EGM_00856, Calponin in Macaca fascicularis [A0A2K5VIP8]

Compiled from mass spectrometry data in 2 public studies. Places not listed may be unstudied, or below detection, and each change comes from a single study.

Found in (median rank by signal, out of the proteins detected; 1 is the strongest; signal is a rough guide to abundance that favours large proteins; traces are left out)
spinal cord  #1000 of 5200 (1 study)
cerebral cortex  #1900 of 5300 (1 study)
liver  #2900 of 4300 (1 study)